== Homo sapiens RASSF7, Ras association domain-containing protein 7 ==

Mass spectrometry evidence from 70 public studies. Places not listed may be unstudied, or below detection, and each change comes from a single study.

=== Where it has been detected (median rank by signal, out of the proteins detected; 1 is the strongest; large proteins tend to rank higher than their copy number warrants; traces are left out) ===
A549-ACE2 cells | no. 2100 of 5700 (1 study)
A549-ACE2 cells (Homo sapiens with Severe acute respiratory syndrome-related coronavirus) | no. 2300 of 5700 (1 study)
A549-ACE2 cells (Homo sapiens with Severe acute respiratory syndrome coronavirus 2) | no. 2300 of 5700 (1 study)
jejunal enteroids | no. 2600 of 6700 (1 study)
HepG2 cells | no. 3000 of 7200 (3 studies, 2000 to 4300)
Caki-2 cells | no. 2200 of 3300 (1 study)
HUVEC-CS cells | no. 3400 of 5900 (1 study)
U2OS cells | no. 3900 of 7600 (3 studies, 240 to 5700)
Caco-2 cells | no. 2900 of 4200 (1 study)
Hep3B2.1-7 cells | no. 3700 of 6600 (1 study)
SK-BR-3 cells | no. 3500 of 5600 (1 study)
HMC3 cells | no. 4200 of 8200 (1 study)
HCT116 cells | no. 4600 of 9700 (2 studies, 4000 to 5300)
bronchial epithelial cells (Homo sapiens with Severe acute respiratory syndrome coronavirus 2) | no. 3400 of 5400 (1 study)
MCF-7 cells | no. 3800 of 6400 (2 studies, 3400 to 4200)
A549 cells | no. 4000 of 7100 (2 studies, 2800 to 5200)
Huh7 cells (Homo sapiens with SARS coronavirus) | no. 3900 of 6500 (1 study)
SNU-423 cells | no. 3900 of 6600 (1 study)
colon organoids | no. 4300 of 7400 (1 study)
induced pluripotent stem cells | no. 4100 of 6700 (2 studies, 3400 to 4700)
trophectoderm-like cells | no. 4700 of 8600 (1 study)
A-498 cells | no. 4300 of 7400 (1 study)
AsPC-1 cells | no. 4200 of 6700 (1 study)
Hs 578T cells | no. 3800 of 5500 (1 study)
colon goblet cells | no. 4300 of 6800 (1 study)
ovarian tumor | no. 4500 of 7300 (1 study)
Huh7 cells (Homo sapiens with MERS coronavirus) | no. 4400 of 6900 (1 study)
MDA-MB-231 cells | no. 4700 of 7900 (4 studies, 3500 to 6400)
VL-17A cells | no. 4200 of 6100 (1 study)
SW1463 cells | no. 5100 of 8600 (1 study)
PANC-1 cells | no. 4900 of 7800 (1 study)
MFM223 and MDA-MB-231 cells | no. 4600 of 6900 (1 study)
SW620 cells | no. 4800 of 7300 (2 studies, 4500 to 5100)
PC-3 cells | no. 5400 of 9000 (1 study)
HaCaT cells | no. 5200 of 8400 (1 study)
HT-29 cells | no. 5600 of 9100 (3 studies, 3300 to 6500)
SW480 cells | no. 5300 of 8200 (2 studies, 5100 to 5500)
BT-20 cells | no. 5400 of 8100 (1 study)
LS180 cells | no. 6500 of 11000 (1 study)
Huh7 cells | no. 6000 of 9000 (4 studies, 4600 to 6900)
Merkel cell carcinoma xenograft tumor (Homo sapiens with Mus musculus) | no. 6700 of 11000 (1 study)
1321N1 cells | no. 6700 of 11000 (1 study)
HEK293 cells | no. 6800 of 11000 (1 study)
iPSC-derived cardiomyocytes | no. 7300 of 11000 (1 study)
MDA-MB-468 cells | no. 7300 of 11000 (1 study)
SK-MEL-28 cells | no. 7600 of 11000 (1 study)

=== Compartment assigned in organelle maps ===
cytosol, including cytoskeleton | HCC827 cells, NCI-H322 cells, U251 cells
nucleus (UniProt gives cytoplasm and cytoskeleton) | NCI-H1568 cells, CFBE41o- cells

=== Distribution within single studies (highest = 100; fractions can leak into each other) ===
kidney cancer cell lines 100, endometrium cancer cell lines 90, urinary tract cancer cells 85, pancreas cancer cell lines 77, down to autonomic ganglia cancer cell lines 32
HT-29 cells 100, induced pluripotent stem cells 54, RKO cells 37
A3 cells 100, DND-41 cells 87, MOLT-3 cells 86, NALM-6 cells 80, down to COG-LL-394h cells 43
PH5CH hepatocytes 100, Hep3B cells 88, HLF cells 74, HuH-6 cells 72, down to SNU-387 cells 22
PH5CM-LTb1 cells 100, PH5CH cells 85, PH5CH-LTm cells 78, Hep3B cells 75, down to SNU-387 cells 19

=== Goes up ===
SARS-CoV-2 infection vs mock, both vehicle-treated [primary normal human bronchial epithelial cells (NHBE) grown in culture]: 2.6× (n=6)
SARS-CoV-2 infection (24 h) vs mock [human Calu-3 cells]: 1.9× (n=3)
differentiated cells vs stem cells [differentiated epithelial cells of human colon organoids grown in vitro vs stem cells of human colon organoids grown in vitro]: 1.5× (n=3)
auxin-induced UPF1 depletion (24 h) vs DMSO [human HCT116 cells with auxin-inducible degron-tagged UPF1]: 1.5× (n=4)
passage 0 vs day 17 of differentiation [human induced pluripotent stem cells differentiated into keratinocytes in culture]: 2.3× (n=5)
day 4 of differentiation vs day 0 iPSCs [human Ff-I01 iPSCs differentiated into hepatocyte-like cells in 2D culture]: 1.8× (n=2)
palbociclib (7 days) vs DMSO, in serum-containing medium [human MDA-MB-231 breast cancer cells]: 1.3× (n=2)
temozolomide for 3 days vs untreated [human U251 glioblastoma cells under continuous temozolomide treatment]: 1.9× (n=5)

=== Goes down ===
induced hepatocytes vs iPSCs, both control [induced hepatocytes differentiated from human iPSCs in culture vs human induced pluripotent stem cells]: 1.7× (n=5)
chronic BRAF-inhibitor resistant vs parental, both DMSO-treated [human K029A melanoma cells]: 1.7× (n=3)
LNCaP prostate cancer cells vs benign RWPE-1 cells, both in MEM [human LNCaP prostate cancer cells vs human RWPE-1 benign prostate epithelial cells]: quantified only in RWPE-1 MEM (n=3)
IFN-γ (48 h) vs no IFN-γ, both with negative control siRNA [human NCI-H1944 lung adenocarcinoma cells]: 1.3× (n=3)
IFN-γ (48 h) vs no IFN-γ, both with PTP4A1 siRNA [human NCI-H1944 lung adenocarcinoma cells]: 1.3× (n=3)
doxycycline-induced CDS2 knockout vs DMSO vehicle [human OMM2.5 uveal melanoma cells expressing Cas9 with a doxycycline-inducible CDS2 sgRNA]: 1.4× (n=3)
differentiation for 10 days vs undifferentiated, wild type [human SH-SY5Y neuroblastoma cells]: 1.6× (n=3)
TBXT-inhibiting DARPin D4 vs control DARPin E3_5, both with non-targeting sgRNA [human UM-Chor1 chordoma cells expressing Cas9]: 1.9× (n=3)
TBXT-inhibiting DARPin D4 vs control DARPin E3_5, both with IGFBP3 knockout [human UM-Chor1 chordoma cells expressing Cas9]: 1.6× (n=3)

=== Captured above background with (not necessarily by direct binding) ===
miniTurbo-NEDD4-1 proximity labeling vs miniTurbo alone [streptavidin pull-downs of biotinylated proteins from human T-REx Flp-In HEK293 cells expressing Flag-miniTurbo]: quantified only in NEDD4-1 bait (n=2)
PP1alpha pull-down vs GFP alone [Strep-Tactin pull-downs from human HEK293 Flp-In T-REx cells stably expressing Strep-HA tagged bait proteins]: quantified only in PP1alpha bait (n=3)
GFP-NRBP1 pull-down vs wild-type cells (no GFP), untreated [anti-GFP pull-downs from human HEK293 cells]: 3.9× (n=5, technical repeats)
GFP-NRBP1 pull-down vs wild-type cells (no GFP), both treated with 0.5 M sorbitol for 30 min [anti-GFP pull-downs from human HEK293 cells]: 2.7× (n=5, technical repeats)
BirA*-LSD1 pull-down vs BirA*-NLS [streptavidin pull-downs from human HEK293T cells transiently expressing BirA* fusion proteins]: quantified only in LSD1 bait (n=3)
BirA-YAP pull-down vs BirA empty [streptavidin BioID pull-downs from human LX-2 hepatic stellate cells]: quantified only in BirA-YAP (n=3)
BirA-TAZ pull-down vs BirA empty [streptavidin BioID pull-downs from human LX-2 hepatic stellate cells]: quantified only in BirA-TAZ (n=3)

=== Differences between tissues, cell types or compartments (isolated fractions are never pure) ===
HepG2 cells vs PH5CH hepatocytes [Homo sapiens]: 3.9× lower (n=3)
HT-29 cells vs iPSCs [Homo sapiens]: 1.9× higher (n=3)

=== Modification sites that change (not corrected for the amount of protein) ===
S232 phosphorylation (Q02833): 10% serum (10 min) vs untreated [human ML-1 cells]: 2.1× lower (n=4)
S232 phosphorylation (Q02833): trametinib (1 µM, 2 h) vs DMSO [human WM239a melanoma cells stably expressing BRAF V600E]: 2.7× lower (n=4)
T129 phosphorylation (Q02833): 10% serum (10 min) vs untreated [human HaCaT cells]: 1.7× lower (n=4)